Proteins in human induced pluripotent stem cells at the start of keratinocyte differentiation (rows 1–388 of 8150)

Human induced pluripotent stem cells were collected on the first day of a protocol that turns them into epidermal keratinocytes, the main cell type of the skin's outer layer. These are the undifferentiated starting cells, and they serve as the baseline for later stages. The protocol is being developed to produce keratinocytes for skin repair therapies.

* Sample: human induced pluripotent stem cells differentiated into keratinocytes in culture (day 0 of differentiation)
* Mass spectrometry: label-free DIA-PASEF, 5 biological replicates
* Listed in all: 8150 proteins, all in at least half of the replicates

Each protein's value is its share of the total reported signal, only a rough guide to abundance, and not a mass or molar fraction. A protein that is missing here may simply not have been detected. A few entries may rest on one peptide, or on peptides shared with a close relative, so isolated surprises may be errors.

* HSP90AB1, Heat shock protein HSP 90-beta  0.74%
* LDHB, L-lactate dehydrogenase B chain  0.65%
* PGAM1, Phosphoglycerate mutase 1  0.61%
* ENO1, Alpha-enolase  0.52%
* TUBB, Tubulin beta chain  0.48%
* H2BC5, Histone H2B type 1-D  0.47%
* H1-2, Histone H1.2  0.4%
* DDX17, Probable ATP-dependent RNA helicase DDX17  0.39%
* TUBA1C, Tubulin alpha-1C chain  0.38%
* EEF1A1, Elongation factor 1-alpha 1  0.38%
* RPS18, Small ribosomal subunit protein uS13  0.37%
* HNRNPC, Heterogeneous nuclear ribonucleoproteins C1/C2  0.35%
* H3-7, Histone H3-7  0.35%
* H4C1, Histone H4  0.35%
* RPS3, Small ribosomal subunit protein uS3  0.35%
* PFN1, Profilin-1  0.34%
* PCBP2, Poly(rC)-binding protein 2  0.33%
* HNRNPA1, Heterogeneous nuclear ribonucleoprotein A1  0.33%
* GAPDH, Glyceraldehyde-3-phosphate dehydrogenase  0.33%
* HSPA8, Heat shock cognate 71 kDa protein  0.33%
* CFL1, Cofilin-1  0.33%
* ACTB, Actin, cytoplasmic 1  0.32%
* TKT, Transketolase  0.32%
* TUBA4A, Tubulin alpha-4A chain  0.31%
* NPM1, Nucleophosmin  0.3%
* RPL30, Large ribosomal subunit protein eL30  0.3%
* HSPA5, Endoplasmic reticulum chaperone BiP  0.3%
* EZR, Ezrin  0.29%
* HNRNPK, Heterogeneous nuclear ribonucleoprotein K  0.29%
* EIF4A1, Eukaryotic initiation factor 4A-I  0.28%
* RPS11, Small ribosomal subunit protein uS17  0.27%
* RPS9, Small ribosomal subunit protein uS4  0.27%
* HNRNPA2B1, Heterogeneous nuclear ribonucleoproteins A2/B1  0.27%
* HSPD1, 60 kDa heat shock protein, mitochondrial  0.26%
* HNRNPU, Heterogeneous nuclear ribonucleoprotein U  0.26%
* HMGB1, High mobility group protein B1  0.26%
* ATP5F1B, ATP synthase F(1) complex subunit beta, mitochondrial  0.25%
* DPYSL3, Dihydropyrimidinase-related protein 3  0.25%
* HNRNPD, Heterogeneous nuclear ribonucleoprotein D0  0.25%
* PRDX1, Peroxiredoxin-1  0.25%
* RPL14, Large ribosomal subunit protein eL14  0.25%
* EEF2, Elongation factor 2  0.25%
* RPS27A, Ubiquitin-ribosomal protein eS31 fusion protein  0.24%
* NME2, Nucleoside diphosphate kinase B  0.24%
* RPL7, Large ribosomal subunit protein uL30  0.24%
* RPS23, Small ribosomal subunit protein uS12  0.24%
* SNRPE, Small nuclear ribonucleoprotein E  0.24%
* SET, Protein SET  0.24%
* FLNA, Filamin-A  0.24%
* HNRNPM, Heterogeneous nuclear ribonucleoprotein M  0.23%
* TRIM28, Transcription intermediary factor 1-beta  0.23%
* UGP2, UTP--glucose-1-phosphate uridylyltransferase  0.23%
* PCBP1, Poly(rC)-binding protein 1  0.23%
* RPL10, Large ribosomal subunit protein uL16  0.23%
* RPL4, Large ribosomal subunit protein uL4  0.23%
* RPS29, Small ribosomal subunit protein uS14  0.22%
* PHGDH, D-3-phosphoglycerate dehydrogenase  0.22%
* PPIA, Peptidyl-prolyl cis-trans isomerase A  0.22%
* PRDX6, Peroxiredoxin-6  0.22%
* TPI1, Triosephosphate isomerase  0.21%
* HSPE1, 10 kDa heat shock protein, mitochondrial  0.21%
* H3-3A, Histone H3.3  0.21%
* KRT1, Keratin, type II cytoskeletal 1  0.2%
* YWHAZ, 14-3-3 protein zeta/delta  0.2%
* LIN28A, Protein lin-28 homolog A  0.2%
* HNRNPH1, Heterogeneous nuclear ribonucleoprotein H  0.2%
* AHCY, Adenosylhomocysteinase  0.2%
* TUBB4A, Tubulin beta-4A chain  0.2%
* NONO, Non-POU domain-containing octamer-binding protein  0.2%
* RPS3A, Small ribosomal subunit protein eS1  0.19%
* H1-5, Histone H1.5  0.19%
* SLC25A3, Solute carrier family 25 member 3  0.19%
* RPS7, Small ribosomal subunit protein eS7  0.19%
* RPL23A, Large ribosomal subunit protein uL23  0.19%
* PDIA3, Protein disulfide-isomerase A3  0.19%
* MDH2, Malate dehydrogenase, mitochondrial  0.19%
* RPS4X, Small ribosomal subunit protein eS4, X isoform  0.19%
* GSTP1, Glutathione S-transferase P  0.19%
* RPSA, Small ribosomal subunit protein uS2  0.18%
* PARP1, Poly [ADP-ribose] polymerase 1  0.18%
* RPS16, Small ribosomal subunit protein uS9  0.18%
* UBA1, Ubiquitin-like modifier-activating enzyme 1  0.18%
* RPL3, Large ribosomal subunit protein uL3  0.18%
* RPL27A, Large ribosomal subunit protein uL15  0.18%
* HSPA9, Stress-70 protein, mitochondrial  0.18%
* PAICS, Bifunctional phosphoribosylaminoimidazole carboxylase/phosphoribosylaminoimidazole succinocarboxamide synthetase  0.18%
* FASN, Fatty acid synthase  0.18%
* RPS27, Small ribosomal subunit protein eS27  0.17%
* CTSD, Cathepsin D  0.17%
* PSIP1, PC4 and SFRS1-interacting protein  0.17%
* PRDX2, Peroxiredoxin-2  0.17%
* RPL12, Large ribosomal subunit protein uL11  0.17%
* DDX39B, Spliceosome RNA helicase DDX39B  0.17%
* RPS6, Small ribosomal subunit protein eS6  0.17%
* KRT10, Keratin, type I cytoskeletal 10  0.17%
* RPLP0, Large ribosomal subunit protein uL10  0.17%
* HSP90B1, Endoplasmin  0.16%
* RPL7A, Large ribosomal subunit protein eL8  0.16%
* RPS20, Small ribosomal subunit protein uS10  0.16%
* RPL11, Large ribosomal subunit protein uL5  0.16%
* IGF2BP1, Insulin-like growth factor 2 mRNA-binding protein 1  0.16%
* RPL22, Large ribosomal subunit protein eL22  0.16%
* PGK1, Phosphoglycerate kinase 1  0.16%
* RPS28, Small ribosomal subunit protein eS28  0.16%
* RPL21, Large ribosomal subunit protein eL21  0.16%
* RPS8, Small ribosomal subunit protein eS8  0.16%
* HSP90AA1, Heat shock protein HSP 90-alpha  0.16%
* SLC25A5, ADP/ATP translocase 2  0.16%
* RPL32, Large ribosomal subunit protein eL32  0.16%
* VCL, Vinculin  0.15%
* H2AX, Histone H2AX  0.15%
* RPS14, Small ribosomal subunit protein uS11  0.15%
* RPL13, Large ribosomal subunit protein eL13  0.15%
* PEBP1, Phosphatidylethanolamine-binding protein 1  0.15%
* ATP5F1A, ATP synthase F(1) complex subunit alpha, mitochondrial  0.15%
* SYNCRIP, Heterogeneous nuclear ribonucleoprotein Q  0.15%
* RPL29, Large ribosomal subunit protein eL29  0.15%
* FABP5, Fatty acid-binding protein 5  0.15%
* MDH1, Malate dehydrogenase, cytoplasmic  0.15%
* SERPINH1, Serpin H1  0.15%
* VCP, Transitional endoplasmic reticulum ATPase  0.14%
* ILF3, Interleukin enhancer-binding factor 3  0.14%
* RACK1, Small ribosomal subunit protein RACK1  0.14%
* RPS15A, Small ribosomal subunit protein uS8  0.14%
* RPL27, Large ribosomal subunit protein eL27  0.14%
* H2AC20, Histone H2A type 2-C  0.14%
* NCL, Nucleolin  0.14%
* VAT1, Synaptic vesicle membrane protein VAT-1 homolog  0.14%
* PARK7, Parkinson disease protein 7  0.14%
* SFPQ, Splicing factor, proline- and glutamine-rich  0.14%
* HSP90AB2P, Putative heat shock protein HSP 90-beta 2  0.14%
* CCT3, T-complex protein 1 subunit gamma  0.13%
* HMGB2, High mobility group protein B2  0.13%
* HNRNPA3, Heterogeneous nuclear ribonucleoprotein A3  0.13%
* RPL18, Large ribosomal subunit protein eL18  0.13%
* PTBP1, Polypyrimidine tract-binding protein 1  0.13%
* RBMX, RNA-binding motif protein, X chromosome  0.13%
* HSPA4, Heat shock 70 kDa protein 4  0.13%
* RPS12, Small ribosomal subunit protein eS12  0.13%
* RPS15, Small ribosomal subunit protein uS19  0.13%
* PGD, 6-phosphogluconate dehydrogenase, decarboxylating  0.13%
* RPL10A, Large ribosomal subunit protein uL1  0.13%
* RPL15, Large ribosomal subunit protein eL15  0.13%
* KPNA2, Importin subunit alpha-1  0.13%
* BSG, Basigin  0.13%
* TRAP1, Heat shock protein 75 kDa, mitochondrial  0.13%
* RCC2, Protein RCC2  0.12%
* HDAC2, Histone deacetylase 2  0.12%
* MATR3, Matrin-3  0.12%
* CLTC, Clathrin heavy chain 1  0.12%
* CKB, Creatine kinase B-type  0.12%
* RPL8, Large ribosomal subunit protein uL2  0.12%
* RPS5, Small ribosomal subunit protein uS7  0.12%
* STIP1, Stress-induced-phosphoprotein 1  0.12%
* ALDOA, Fructose-bisphosphate aldolase A  0.12%
* SUMO3, Small ubiquitin-related modifier 3  0.12%
* IGF2BP3, Insulin-like growth factor 2 mRNA-binding protein 3  0.12%
* RPL6, Large ribosomal subunit protein eL6  0.12%
* TCP1, T-complex protein 1 subunit alpha  0.12%
* RPS19, Small ribosomal subunit protein eS19  0.11%
* RPL23, Large ribosomal subunit protein uL14  0.11%
* PKM, Pyruvate kinase PKM  0.11%
* CCT5, T-complex protein 1 subunit epsilon  0.11%
* HSPA1A/HSPA1B, Heat shock 70 kDa protein 1A  0.11%
* CSE1L, Exportin-2  0.11%
* SRSF1, Serine/arginine-rich splicing factor 1  0.11%
* PTGES3, Prostaglandin E synthase 3  0.11%
* RPS2, Small ribosomal subunit protein uS5  0.11%
* RPL13A, Large ribosomal subunit protein uL13  0.11%
* EEF1G, Elongation factor 1-gamma  0.11%
* VDAC2, Non-selective voltage-gated ion channel VDAC2  0.11%
* ACTBL2, Beta-actin-like protein 2  0.11%
* MYH10, Myosin-10  0.11%
* PHB2, Prohibitin-2  0.11%
* RPS13, Small ribosomal subunit protein uS15  0.11%
* KPNB1, Importin subunit beta-1  0.11%
* AARS1, Alanine--tRNA ligase, cytoplasmic  0.11%
* DHX9, ATP-dependent RNA helicase A  0.11%
* GDI2, Rab GDP dissociation inhibitor beta  0.11%
* PODXL, Podocalyxin  0.11%
* GANAB, Neutral alpha-glucosidase AB  0.11%
* ADH5, Alcohol dehydrogenase class-3  0.11%
* MCM7, DNA replication licensing factor MCM7  0.11%
* RAN, GTP-binding nuclear protein Ran  0.11%
* KHDRBS1, KH domain-containing, RNA-binding, signal transduction-associated protein 1  0.1%
* TUBB2B, Tubulin beta-2B chain  0.1%
* ILF2, Interleukin enhancer-binding factor 2  0.1%
* RPL35, Large ribosomal subunit protein uL29  0.1%
* SERBP1, SERPINE1 mRNA-binding protein 1  0.1%
* AKR1B1, Aldo-keto reductase family 1 member B1  0.1%
* RPL18A, Large ribosomal subunit protein eL20  0.1%
* HNRNPL, Heterogeneous nuclear ribonucleoprotein L  0.1%
* FUS, RNA-binding protein FUS  0.1%
* IDH1, Isocitrate dehydrogenase [NADP] cytoplasmic  0.1%
* HNRNPR, Heterogeneous nuclear ribonucleoprotein R  0.1%
* PTBP2, Polypyrimidine tract-binding protein 2  0.1%
* ACTN4, Alpha-actinin-4  0.099%
* LMNB1, Lamin-B1  0.099%
* RPL24, Large ribosomal subunit protein eL24  0.099%
* CCT6A, T-complex protein 1 subunit zeta  0.099%
* SLC3A2, Amino acid transporter heavy chain SLC3A2  0.098%
* PABPC1, Polyadenylate-binding protein 1  0.098%
* RPS24, Small ribosomal subunit protein eS24  0.098%
* RPL35A, Large ribosomal subunit protein eL33  0.097%
* CALR, Calreticulin  0.097%
* FBL, rRNA 2'-O-methyltransferase fibrillarin  0.096%
* SRSF7, Serine/arginine-rich splicing factor 7  0.095%
* PPT1, Palmitoyl-protein thioesterase 1  0.095%
* XRCC5, X-ray repair cross-complementing protein 5  0.093%
* RPL17, Large ribosomal subunit protein uL22  0.093%
* ANP32A, Acidic leucine-rich nuclear phosphoprotein 32 family member A  0.093%
* NAP1L1, Nucleosome assembly protein 1-like 1  0.092%
* RPS17, Small ribosomal subunit protein eS17  0.092%
* PSAT1, Phosphoserine aminotransferase  0.089%
* KRT9, Keratin, type I cytoskeletal 9  0.089%
* LDHA, L-lactate dehydrogenase A chain  0.089%
* RPL36, Large ribosomal subunit protein eL36  0.089%
* CCT7, T-complex protein 1 subunit eta  0.089%
* DDX3X, ATP-dependent RNA helicase DDX3X  0.089%
* FKBP4, Peptidyl-prolyl cis-trans isomerase FKBP4  0.088%
* CYCS, Cytochrome c  0.088%
* FUBP1, Far upstream element-binding protein 1  0.088%
* G3BP1, Ras GTPase-activating protein-binding protein 1  0.088%
* RPS25, Small ribosomal subunit protein eS25  0.087%
* NACA, Nascent polypeptide-associated complex subunit alpha, muscle-specific form  0.086%
* YBX1, Y-box-binding protein 1  0.086%
* PDLIM1, PDZ and LIM domain protein 1  0.086%
* RPL37A, Large ribosomal subunit protein eL43  0.086%
* FSCN1, Fascin  0.086%
* SNRNP70, U1 small nuclear ribonucleoprotein 70 kDa  0.085%
* MCM5, DNA replication licensing factor MCM5  0.084%
* CCT8, T-complex protein 1 subunit theta  0.084%
* PHB1, Prohibitin 1  0.083%
* XRCC6, X-ray repair cross-complementing protein 6  0.083%
* ETF1, Eukaryotic peptide chain release factor subunit 1  0.082%
* PSMA6, Proteasome subunit alpha type-6  0.081%
* ATIC, Bifunctional purine biosynthesis protein ATIC  0.081%
* CCT4, T-complex protein 1 subunit delta  0.081%
* NIPSNAP1, Protein NipSnap homolog 1  0.081%
* FAU, Ubiquitin-like FUBI-ribosomal protein eS30 fusion protein  0.081%
* ANXA5, Annexin A5  0.08%
* CAP1, Adenylyl cyclase-associated protein 1  0.08%
* RPL26, Large ribosomal subunit protein uL24  0.08%
* APRT, Adenine phosphoribosyltransferase  0.08%
* H2AC4/H2AC25, Histone H2A type 1-B/E  0.08%
* CTSC, Dipeptidyl peptidase 1  0.08%
* EIF3A, Eukaryotic translation initiation factor 3 subunit A  0.079%
* DDX21, Nucleolar RNA helicase 2  0.079%
* MAGOH/MAGOHB, Protein mago nashi homolog  0.078%
* RPS10, Small ribosomal subunit protein eS10  0.078%
* YWHAQ, 14-3-3 protein theta  0.078%
* HNRNPH2, Heterogeneous nuclear ribonucleoprotein H2  0.078%
* MIF, Macrophage migration inhibitory factor  0.078%
* YWHAE, 14-3-3 protein epsilon  0.078%
* CAPZA1, F-actin-capping protein subunit alpha-1  0.077%
* CNN2, Calponin-2  0.077%
* PA2G4, Proliferation-associated protein 2G4  0.077%
* ARF3/ARF1, ADP-ribosylation factor 3  0.077%
* UBE2V1, Ubiquitin-conjugating enzyme E2 variant 1  0.077%
* CANX, Calnexin  0.076%
* LRPPRC, Leucine-rich PPR motif-containing protein, mitochondrial  0.076%
* MYH9, Myosin-9  0.076%
* HNRNPH3, Heterogeneous nuclear ribonucleoprotein H3  0.076%
* RPL9, Large ribosomal subunit protein uL6  0.076%
* RPL19, Large ribosomal subunit protein eL19  0.076%
* SNRPD3, Small nuclear ribonucleoprotein Sm D3  0.076%
* TPM1, Tropomyosin alpha-1 chain  0.075%
* VIM, Vimentin  0.075%
* RPL36A, Large ribosomal subunit protein eL42  0.075%
* VDAC1, Non-selective voltage-gated ion channel VDAC1  0.075%
* DDX6, Probable ATP-dependent RNA helicase DDX6  0.075%
* KHSRP, Far upstream element-binding protein 2  0.074%
* TMPO, Lamina-associated polypeptide 2, isoform alpha  0.074%
* SNRPB, Small nuclear ribonucleoprotein-associated proteins B and B'  0.074%
* SF3B3, Splicing factor 3B subunit 3  0.073%
* EWSR1, RNA-binding protein EWS  0.073%
* RUVBL1, RuvB-like 1  0.073%
* CLIC1, Chloride intracellular channel protein 1  0.072%
* RBBP7, Histone-binding protein RBBP7  0.072%
* ACTN1, Alpha-actinin-1  0.072%
* RPL28, Large ribosomal subunit protein eL28  0.072%
* ARHGDIA, Rho GDP-dissociation inhibitor 1  0.072%
* APEX1, DNA repair nuclease/redox regulator APEX1  0.071%
* EIF3C, Eukaryotic translation initiation factor 3 subunit C  0.071%
* PRKDC, DNA-dependent protein kinase catalytic subunit  0.071%
* CCT2, T-complex protein 1 subunit beta  0.071%
* U2AF1, Splicing factor U2AF 35 kDa subunit  0.07%
* UBE2D3, Ubiquitin-conjugating enzyme E2 D3  0.07%
* YARS1, Tyrosine--tRNA ligase, cytoplasmic  0.07%
* RPS21, Small ribosomal subunit protein eS21  0.07%
* ISYNA1, Inositol-3-phosphate synthase 1  0.069%
* ARF5, ADP-ribosylation factor 5  0.069%
* TALDO1, Transaldolase  0.069%
* ATP5MF, ATP synthase F(0) complex subunit f, mitochondrial  0.069%
* CAND1, Cullin-associated NEDD8-dissociated protein 1  0.069%
* SOD1, Superoxide dismutase [Cu-Zn]  0.069%
* ACOT7, Cytosolic acyl coenzyme A thioester hydrolase  0.068%
* RAB1A, Ras-related protein Rab-1A  0.067%
* TOP2A, DNA topoisomerase 2-alpha  0.067%
* SSBP1, Single-stranded DNA-binding protein, mitochondrial  0.067%
* PRKCSH, Glucosidase 2 subunit beta  0.067%
* CAPZB, F-actin-capping protein subunit beta  0.067%
* RPS26, Small ribosomal subunit protein eS26  0.066%
* SMARCC1, SWI/SNF complex subunit SMARCC1  0.066%
* SMARCA5, SWI/SNF-related matrix-associated actin-dependent regulator of chromatin subfamily A member 5  0.066%
* TARS1, Threonine--tRNA ligase 1, cytoplasmic  0.066%
* CS, Citrate synthase, mitochondrial  0.066%
* MTHFD1, C-1-tetrahydrofolate synthase, cytoplasmic  0.066%
* HNRNPA0, Heterogeneous nuclear ribonucleoprotein A0  0.066%
* HNRNPAB, Heterogeneous nuclear ribonucleoprotein A/B  0.066%
* HMGA1, High mobility group protein HMG-I/HMG-Y  0.065%
* ST13, Hsc70-interacting protein  0.065%
* DUT, Deoxyuridine 5'-triphosphate nucleotidohydrolase, mitochondrial  0.065%
* KRT74, Keratin, type II cytoskeletal 74  0.065%
* IPO5, Importin-5  0.065%
* ACTG2, Actin, gamma-enteric smooth muscle  0.065%
* YWHAG, 14-3-3 protein gamma  0.064%
* MCM2, DNA replication licensing factor MCM2  0.064%
* UCHL1, Ubiquitin carboxyl-terminal hydrolase isozyme L1  0.064%
* RUVBL2, RuvB-like 2  0.064%
* ALYREF, THO complex subunit 4  0.063%
* SSRP1, FACT complex subunit SSRP1  0.063%
* RPL31, Large ribosomal subunit protein eL31  0.063%
* SERPINB9, Serpin B9  0.063%
* EIF4G1, Eukaryotic translation initiation factor 4 gamma 1  0.062%
* SLC2A3, Solute carrier family 2, facilitated glucose transporter member 3  0.062%
* GOT2, Aspartate aminotransferase, mitochondrial  0.062%
* ABCF1, ATP-binding cassette sub-family F member 1  0.062%
* GTF2I, General transcription factor II-I  0.061%
* RPL5, Large ribosomal subunit protein uL18  0.061%
* DDX5, Probable ATP-dependent RNA helicase DDX5  0.061%
* ELAVL1, ELAV-like protein 1  0.061%
* TOP1, DNA topoisomerase 1  0.061%
* DAZAP1, DAZ-associated protein 1  0.06%
* TMED9, Transmembrane emp24 domain-containing protein 9  0.06%
* ACLY, ATP-citrate synthase  0.06%
* GART, Trifunctional purine biosynthetic protein adenosine-3  0.06%
* L1TD1, LINE-1 type transposase domain-containing protein 1  0.06%
* DNMT3B, DNA (cytosine-5)-methyltransferase 3B  0.06%
* SHMT2, Serine hydroxymethyltransferase, mitochondrial  0.06%
* LRRC59, Leucine-rich repeat-containing protein 59  0.06%
* IARS1, Isoleucine--tRNA ligase, cytoplasmic  0.059%
* PDIA4, Protein disulfide-isomerase A4  0.059%
* DPYSL2, Dihydropyrimidinase-related protein 2  0.059%
* RANBP1, Ran-specific GTPase-activating protein  0.059%
* ATP5MG, ATP synthase F(0) complex subunit g, mitochondrial  0.059%
* ERP29, Endoplasmic reticulum resident protein 29  0.058%
* PSMD6, 26S proteasome non-ATPase regulatory subunit 6  0.058%
* IMPDH2, Inosine-5'-monophosphate dehydrogenase 2  0.058%
* ASNS, Asparagine synthetase [glutamine-hydrolyzing]  0.058%
* H2BC11, Histone H2B type 1-J  0.058%
* MCM3, DNA replication licensing factor MCM3  0.058%
* GSTO1, Glutathione S-transferase omega-1  0.058%
* EIF6, Eukaryotic translation initiation factor 6  0.057%
* MYL12B/MYL12A, Myosin regulatory light chain 12B  0.057%
* HNRNPDL, Heterogeneous nuclear ribonucleoprotein D-like  0.056%
* CNBP, CCHC-type zinc finger nucleic acid binding protein  0.056%
* RPN1, Dolichyl-diphosphooligosaccharide--protein glycosyltransferase subunit 1  0.056%
* BLMH, Bleomycin hydrolase  0.056%
* RTN4, Reticulon-4  0.056%
* KRT18, Keratin, type I cytoskeletal 18  0.056%
* PSMD3, 26S proteasome non-ATPase regulatory subunit 3  0.056%
* SNU13, NHP2-like protein 1  0.056%
* NME1, Nucleoside diphosphate kinase A  0.056%
* RAB14, Ras-related protein Rab-14  0.056%
* HSD17B4, Peroxisomal multifunctional enzyme type 2  0.056%
* PPIB, Peptidyl-prolyl cis-trans isomerase B  0.055%
* TPM4, Tropomyosin alpha-4 chain  0.055%
* SSB, Lupus La protein  0.055%
* EIF5A, Eukaryotic translation initiation factor 5A-1  0.055%
* KRT2, Keratin, type II cytoskeletal 2 epidermal  0.054%
* SND1, Staphylococcal nuclease domain-containing protein 1  0.054%
* STMN1, Stathmin  0.054%
* RAB7A, Ras-related protein Rab-7a  0.054%
* KRT19, Keratin, type I cytoskeletal 19  0.054%
* ALDH7A1, Alpha-aminoadipic semialdehyde dehydrogenase  0.054%
* CLDN6, Claudin-6  0.054%
* PSMD11, 26S proteasome non-ATPase regulatory subunit 11  0.054%
* TTC5, Tetratricopeptide repeat protein 5  0.053%
* SRSF3, Serine/arginine-rich splicing factor 3  0.053%
* MSN, Moesin  0.053%
* CYP2S1, Cytochrome P450 2S1  0.053%
* XPO1, Exportin-1  0.053%
* PRDX3, Thioredoxin-dependent peroxide reductase, mitochondrial  0.053%
* SNRPD2, Small nuclear ribonucleoprotein Sm D2  0.053%
* SF3B1, Splicing factor 3B subunit 1  0.053%
* PLD3, 5'-3' exonuclease PLD3  0.053%
* RBBP4, Histone-binding protein RBBP4  0.052%

The most abundant proteins are those of fast-growing cultured cells: glycolytic enzymes (LDHB, PGAM1, ENO1, GAPDH), chaperones (HSP90AB1, HSPA8, HSPA5), histones, ribosomal proteins and many hnRNP RNA-binding proteins. Lactate dehydrogenase B and the glycolytic enzymes ranking this high fit the glycolysis-heavy metabolism of pluripotent stem cells.